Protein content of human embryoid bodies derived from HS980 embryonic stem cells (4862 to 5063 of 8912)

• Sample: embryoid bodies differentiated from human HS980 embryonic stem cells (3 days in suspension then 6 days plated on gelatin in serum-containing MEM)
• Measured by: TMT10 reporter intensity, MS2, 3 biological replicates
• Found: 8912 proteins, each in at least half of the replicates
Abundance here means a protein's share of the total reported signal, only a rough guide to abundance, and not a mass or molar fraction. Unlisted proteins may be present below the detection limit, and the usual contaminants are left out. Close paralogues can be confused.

Phosphatidylinositol 4-phosphate 5-kinase type-1 gamma (PIP5K1C) [O60331]: 35 ppm; Ferritin light chain (FTL) [P02792]: 35 ppm; Serine/threonine-protein kinase 11-interacting protein (STK11IP) [Q8N1F8]: 35 ppm; Immunoglobulin superfamily member 8 (IGSF8) [Q969P0]: 35 ppm; Mediator of RNA polymerase II transcription subunit 27 (MED27) [Q6P2C8]: 35 ppm; Ubiquitin thioesterase otulin (OTULIN) [Q96BN8]: 35 ppm; Protein-lysine 6-oxidase (LOX) [P28300]: 35 ppm; Coiled-coil domain-containing protein 90B, mitochondrial (CCDC90B) [Q9GZT6]: 35 ppm; Left-right determination factor 2 (LEFTY2) [O00292]: 35 ppm; Neural cell adhesion molecule 1 (NCAM1) [H7BYX6]: 35 ppm; PR domain zinc finger protein 2 (PRDM2) [Q13029]: 35 ppm; SUN domain-containing ossification factor (SUCO) [Q9UBS9]: 35 ppm.
Histone-lysine N-methyltransferase SETD7 (SETD7) [Q8WTS6]: 35 ppm; Neuropilin-2 (NRP2) [O60462]: 35 ppm; dCTP pyrophosphatase 1 (DCTPP1) [Q9H773]: 35 ppm; Survival motor neuron protein (SMN1) [Q16637]: 35 ppm; ER membrane protein complex subunit 4 (EMC4) [Q5J8M3]: 35 ppm; Glutathione hydrolase 1 proenzyme (GGT1/GGT3P/GGT2P) [P19440]: 35 ppm; Zinc finger protein 644 (ZNF644) [Q9H582]: 35 ppm; Cytosolic Fe-S cluster assembly factor NUBP2 (NUBP2) [Q9Y5Y2]: 35 ppm; Epidermal growth factor receptor kinase substrate 8-like protein 1 (EPS8L1) [Q8TE68]: 35 ppm; Golgi to ER traffic protein 4 homolog (GET4) [Q7L5D6]: 35 ppm; Regulatory-associated protein of mTOR (RPTOR) [Q8N122]: 35 ppm; Malonyl-CoA-acyl carrier protein transacylase, mitochondrial (MCAT) [Q8IVS2]: 35 ppm.
Protoporphyrinogen oxidase (PPOX) [P50336]: 35 ppm; Plasminogen receptor (KT) (PLGRKT) [Q9HBL7]: 35 ppm; Glycerol-3-phosphate dehydrogenase 1-like protein (GPD1L) [Q8N335]: 35 ppm; DNA polymerase beta (POLB) [P06746]: 35 ppm; EARP and GARP complex-interacting protein 1 (EIPR1) [Q53HC9]: 35 ppm; Mitotic spindle assembly checkpoint protein MAD2B (MAD2L2) [Q9UI95]: 35 ppm; Hyccin PI4KA lipid kinase complex subunit 1 (HYCC1) [H7C0W7]: 35 ppm; Glutamate-rich protein 1 (ERICH1) [Q86X53]: 35 ppm; Uncharacterized protein KIAA2013 (KIAA2013) [Q8IYS2]: 35 ppm; Phospholipid scramblase 1 (PLSCR1) [O15162]: 35 ppm; Matrilin-2 (MATN2) [O00339]: 35 ppm; Retinaldehyde dehydrogenase 3 (ALDH1A3) [P47895]: 35 ppm.
Nitric oxide-associated protein 1 (NOA1) [Q8NC60]: 35 ppm; Pleckstrin homology domain-containing family M member 2 (PLEKHM2) [Q8IWE5]: 35 ppm; Peflin (PEF1) [Q9UBV8]: 35 ppm; rRNA-processing protein UTP23 homolog (UTP23) [Q9BRU9]: 35 ppm; Kunitz-type protease inhibitor 2 (SPINT2) [O43291]: 35 ppm; Peroxisomal biogenesis factor 3 (PEX3) [P56589]: 35 ppm; EPM2A-interacting protein 1 (EPM2AIP1) [Q7L775]: 35 ppm; ADP/ATP translocase 1 (SLC25A4) [P12235]: 35 ppm; Secretogranin-3 (SCG3) [Q8WXD2]: 35 ppm; Autism susceptibility gene 2 protein (AUTS2) [Q8WXX7]: 35 ppm; Tropomodulin-2 (TMOD2) [Q9NZR1]: 35 ppm; Transcription factor Sp3 (SP3) [Q02447]: 35 ppm.
RNA polymerase II elongation factor ELL (ELL) [P55199]: 35 ppm; ATPase family AAA domain-containing protein 2B (ATAD2B) [Q9ULI0]: 35 ppm; E3 SUMO-protein ligase PIAS4 (PIAS4) [Q8N2W9]: 35 ppm; Ribonuclease T2 (RNASET2) [O00584]: 35 ppm; NHS-like protein 2 (NHSL2) [Q5HYW2]: 35 ppm; Pantothenate kinase 1 (PANK1) [Q8TE04]: 35 ppm; Apolipoprotein L2 (APOL2) [J3KQL8]: 35 ppm; Large ribosomal subunit protein mL41 (MRPL41) [Q8IXM3]: 34 ppm; Mothers against decapentaplegic homolog 3 (SMAD3) [P84022]: 34 ppm; NADH dehydrogenase [ubiquinone] 1 alpha subcomplex subunit 8 (NDUFA8) [P51970]: 34 ppm; Wolframin (WFS1) [O76024]: 34 ppm; Lysosome-associated membrane glycoprotein 1 (LAMP1) [P11279]: 34 ppm.
Kelch-like protein 11 (KLHL11) [Q9NVR0]: 34 ppm; Macoilin (MACO1) [Q8N5G2]: 34 ppm; AN1-type zinc finger protein 6 (ZFAND6) [Q6FIF0]: 34 ppm; PIN2/TERF1-interacting telomerase inhibitor 1 (PINX1) [Q96BK5]: 34 ppm; Calcium load-activated calcium channel (TMCO1) [Q9UM00]: 34 ppm; POTE ankyrin domain family member E (POTEE/POTEF) [Q6S8J3]: 34 ppm; Vesicle-associated membrane protein 7 (VAMP7) [P51809]: 34 ppm; Non-homologous end-joining factor 1 (NHEJ1) [Q9H9Q4]: 34 ppm; Protein O-mannose kinase (POMK) [Q9H5K3]: 34 ppm; NGFI-A-binding protein 2 (NAB2) [Q15742]: 34 ppm; cGMP-dependent protein kinase 1 (PRKG1) [Q13976]: 34 ppm; Large ribosomal subunit protein uL16m (MRPL16) [Q9NX20]: 34 ppm.
Sharpin (SHARPIN) [Q9H0F6]: 34 ppm; WD repeat-containing protein 20 (WDR20) [Q8TBZ3]: 34 ppm; Glutamine amidotransferase-like class 1 domain-containing protein 1 (GATD1) [Q8NB37]: 34 ppm; Alpha-internexin (INA) [Q16352]: 34 ppm; SNARE-associated protein Snapin (SNAPIN) [O95295]: 34 ppm; Receptor-interacting serine/threonine-protein kinase 2 (RIPK2) [O43353]: 34 ppm; Centrosomal protein of 78 kDa (CEP78) [Q5JTW2]: 34 ppm; VIP36-like protein (LMAN2L) [Q9H0V9]: 34 ppm; Cell division cycle-associated protein 3 (CDCA3) [Q99618]: 34 ppm; Homer protein homolog 1 (HOMER1) [Q86YM7]: 34 ppm; Phenylalanine--tRNA ligase, mitochondrial (FARS2) [O95363]: 34 ppm; Attractin (ATRN) [O75882]: 34 ppm.
Histone-lysine N-methyltransferase SMYD3 (SMYD3) [Q9H7B4]: 34 ppm; Protein UXT (UXT) [Q9UBK9]: 34 ppm; Protein farnesyltransferase/geranylgeranyltransferase type-1 subunit alpha (FNTA) [P49354]: 34 ppm; Shugoshin 2 (SGO2) [Q562F6]: 34 ppm; Dynactin subunit 5 (DCTN5) [Q9BTE1]: 34 ppm; Breast cancer metastasis-suppressor 1-like protein (BRMS1L) [Q5PSV4]: 34 ppm; Glycerophosphocholine phosphodiesterase GPCPD1 (GPCPD1) [Q9NPB8]: 34 ppm; Translocon-associated protein subunit gamma (SSR3) [Q9UNL2]: 34 ppm; Microfibrillar-associated protein 2 (MFAP2) [P55001]: 34 ppm; Transcription factor Sp1 (SP1) [P08047]: 34 ppm; Protein BRICK1 (BRK1) [Q8WUW1]: 34 ppm; Palmitoyltransferase ZDHHC17 (ZDHHC17) [Q8IUH5]: 34 ppm.
Protein-lysine N-trimethyltransferase SMYD5 (SMYD5) [Q6GMV2]: 34 ppm; Importin-13 (IPO13) [O94829]: 34 ppm; Etoposide-induced protein 2.4 homolog (EI24) [O14681]: 34 ppm; Transcription factor Jun (JUN) [P05412]: 34 ppm; Alpha-tocopherol transfer protein-like (TTPAL) [Q9BTX7]: 34 ppm; Ankyrin repeat domain-containing protein 13A (ANKRD13A) [Q8IZ07]: 34 ppm; Ubiquitin carboxyl-terminal hydrolase 22 (USP22) [Q9UPT9]: 34 ppm; Rap guanine nucleotide exchange factor 6 (RAPGEF6) [Q8TEU7]: 34 ppm; Aurora kinase A (AURKA) [O14965]: 34 ppm; Signal-induced proliferation-associated 1-like protein 3 (SIPA1L3) [O60292]: 34 ppm; Mediator of RNA polymerase II transcription subunit 22 (MED22) [Q15528]: 34 ppm; Small integral membrane protein 20 (SMIM20) [Q8N5G0]: 34 ppm.
Origin recognition complex subunit 1 (ORC1) [Q13415]: 34 ppm; Zinc finger protein 40 (HIVEP1) [P15822]: 33 ppm; 1-phosphatidylinositol 4,5-bisphosphate phosphodiesterase delta-1 (PLCD1) [P51178]: 33 ppm; rRNA N(6)-adenosine-methyltransferase METTL5 (METTL5) [Q9NRN9]: 33 ppm; Putative WAS protein family homolog 3 (WASH3P/WASH2P/WASHC1) [C4AMC7]: 33 ppm; Signal peptide peptidase-like 2A (SPPL2A) [Q8TCT8]: 33 ppm; Golgin subfamily A member 1 (GOLGA1) [Q92805]: 33 ppm; HAUS augmin-like complex subunit 4 (HAUS4) [Q9H6D7]: 33 ppm; CXADR-like membrane protein (CLMP) [Q9H6B4]: 33 ppm; BCL-6 corepressor-like protein 1 (BCORL1) [Q5H9F3]: 33 ppm; Muscleblind-like protein 2 (MBNL2) [Q5VZF2]: 33 ppm; Receptor-type tyrosine-protein phosphatase zeta (PTPRZ1) [P23471]: 33 ppm.
Secernin-2 (SCRN2) [Q96FV2]: 33 ppm; Adipogenesis regulatory factor (ADIRF) [Q15847]: 33 ppm; Protein arginine methyltransferase NDUFAF7, mitochondrial (NDUFAF7) [Q7L592]: 33 ppm; COP9 signalosome complex subunit 8 (COPS8) [Q99627]: 33 ppm; Occludin (OCLN) [Q16625]: 33 ppm; Armadillo-like helical domain-containing protein 3 (ARMH3) [Q5T2E6]: 33 ppm; Ubiquinol-cytochrome c reductase complex assembly factor 1 (UQCC1) [Q9NVA1]: 33 ppm; Serine/threonine-protein kinase LMTK2 (LMTK2) [Q8IWU2]: 33 ppm; Splicing factor ESS-2 homolog (ESS2) [Q96DF8]: 33 ppm; Inositol-trisphosphate 3-kinase C (ITPKC) [Q96DU7]: 33 ppm; BCL2/adenovirus E1B 19 kDa protein-interacting protein 2 (BNIP2) [Q12982]: 33 ppm; High affinity cationic amino acid transporter 1 (SLC7A1) [P30825]: 33 ppm.
Transcription initiation factor TFIID subunit 10 (TAF10) [Q12962]: 33 ppm; Small ribosomal subunit protein uS17m (MRPS17) [Q9Y2R5]: 33 ppm; Oligosaccharyltransferase complex subunit OSTC (OSTC) [Q9NRP0]: 33 ppm; N-terminal Xaa-Pro-Lys N-methyltransferase 1 (NTMT1) [Q9BV86]: 33 ppm; Non-structural maintenance of chromosomes element 3 homolog (NSMCE3) [Q96MG7]: 33 ppm; Gremlin-1 (GREM1) [O60565]: 33 ppm; Cyclic AMP-responsive element-binding protein 1 (CREB1) [P16220]: 33 ppm; Phosphomannomutase 1 (PMM1) [Q92871]: 33 ppm; G patch domain-containing protein 4 (GPATCH4) [Q5T3I0]: 33 ppm; Serine/threonine-protein kinase TAO3 (TAOK3) [Q9H2K8]: 33 ppm; E3 ubiquitin-protein ligase TRIM21 (TRIM21) [P19474]: 33 ppm; GPI-anchor transamidase component GPAA1 (GPAA1) [O43292]: 33 ppm.
Matrix metalloproteinase-15 (MMP15) [P51511]: 33 ppm; Integrator complex subunit 14 (INTS14) [Q96SY0]: 33 ppm; Probable ATP-dependent RNA helicase DHX34 (DHX34) [Q14147]: 33 ppm; PH domain leucine-rich repeat-containing protein phosphatase 1 (PHLPP1) [O60346]: 33 ppm; Glycogen phosphorylase, muscle form (PYGM) [P11217]: 33 ppm; Large ribosomal subunit protein bL27m (MRPL27) [Q9P0M9]: 33 ppm; Insulin receptor substrate 2 (IRS2) [Q9Y4H2]: 33 ppm; TGF-beta receptor type-1 (TGFBR1) [P36897]: 33 ppm; Polypeptide N-acetylgalactosaminyltransferase 11 (GALNT11) [Q8NCW6]: 33 ppm; Mitochondrial potassium channel (CCDC51) [Q96ER9]: 33 ppm; ADP-ribosylation factor-like protein 8A (ARL8A) [Q96BM9]: 33 ppm; UDP-N-acetylglucosamine transferase subunit ALG13 (ALG13) [Q9NP73]: 33 ppm.
Ras GTPase-activating protein 3 (RASA3) [Q14644]: 33 ppm; CCR4-NOT transcription complex subunit 6-like (CNOT6L) [Q96LI5]: 33 ppm; Tubulin alpha-4A chain (TUBA4A) [P68366]: 33 ppm; ATP-binding cassette sub-family C member 5 (ABCC5) [O15440]: 33 ppm; Oxidation resistance protein 1 (OXR1) [Q8N573]: 33 ppm; mRNA decay activator protein ZFP36L2 (ZFP36L2) [P47974]: 33 ppm; Nonsense-mediated mRNA decay factor SMG9 (SMG9) [Q9H0W8]: 33 ppm; Poly(rC)-binding protein 3 (PCBP3) [P57721]: 33 ppm; Glucocorticoid receptor (NR3C1) [P04150]: 33 ppm; Iron-sulfur cluster assembly 2 homolog, mitochondrial (ISCA2) [Q86U28]: 33 ppm; Protein ILRUN (ILRUN) [Q9H6K1]: 33 ppm; ATP-dependent DNA helicase DDX11 (DDX11) [Q96FC9]: 33 ppm.
Type-1 angiotensin II receptor-associated protein (AGTRAP) [Q6RW13]: 33 ppm; TBC domain-containing protein kinase-like protein (TBCK) [Q8TEA7]: 33 ppm; CCR4-NOT transcription complex subunit 8 (CNOT8) [Q9UFF9]: 33 ppm; 12S rRNA N(4)-cytidine methyltransferase METTL15 (METTL15) [A6NJ78]: 33 ppm; Ubiquitin-conjugating enzyme E2 A (UBE2A) [P49459]: 33 ppm; Glutamate receptor-interacting protein 1 (GRIP1) [Q9Y3R0]: 33 ppm; Transmembrane protein 41B (TMEM41B) [Q5BJD5]: 33 ppm; Protein-L-isoaspartate O-methyltransferase domain-containing protein 2 (PCMTD2) [Q9NV79]: 33 ppm; Importin subunit alpha-4 (KPNA3) [O00505]: 33 ppm; Testis-expressed protein 2 (TEX2) [Q8IWB9]: 33 ppm; Cytosolic 5'-nucleotidase 3A (NT5C3A) [Q9H0P0]: 33 ppm; Protein CREG1 (CREG1) [O75629]: 32 ppm.
Calretinin (CALB2) [P22676]: 32 ppm; Protein Aster-A (GRAMD1A) [Q96CP6]: 32 ppm; Protein DPCD (DPCD) [Q9BVM2]: 32 ppm; Small ribosomal subunit protein uS7m (MRPS7) [Q9Y2R9]: 32 ppm; RNA-binding protein with multiple splicing 2 (RBPMS2) [Q6ZRY4]: 32 ppm; Protein cholesin (CHLSN) [Q9BRJ6]: 32 ppm; Translation initiation factor IF-3, mitochondrial (MTIF3) [Q9H2K0]: 32 ppm; Bridge-like lipid transfer protein family member 3A (BLTP3A) [Q6BDS2]: 32 ppm; ATPase family AAA domain-containing protein 2 (ATAD2) [Q6PL18]: 32 ppm; Ankyrin-1 (ANK1) [P16157]: 32 ppm; Trafficking protein particle complex subunit 2-like protein (TRAPPC2L) [Q9UL33]: 32 ppm; Gasdermin-D (GSDMD) [P57764]: 32 ppm.
Progesterone-induced-blocking factor 1 (PIBF1) [Q8WXW3]: 32 ppm; Exocyst complex component 6 (EXOC6) [Q8TAG9]: 32 ppm; Small vasohibin-binding protein (SVBP) [Q8N300]: 32 ppm; Semaphorin-4D (SEMA4D) [Q92854]: 32 ppm; Zinc finger FYVE domain-containing protein 9 (ZFYVE9) [O95405]: 32 ppm; Origin recognition complex subunit 6 (ORC6) [Q9Y5N6]: 32 ppm; HLA class I histocompatibility antigen, A alpha chain (HLA-A) [P04439]: 32 ppm; 4-hydroxyphenylpyruvate dioxygenase-like protein (HPDL) [Q96IR7]: 32 ppm; Alpha-crystallin B chain (CRYAB) [P02511]: 32 ppm; Leucine-rich repeat-containing protein 1 (LRRC1) [Q9BTT6]: 32 ppm.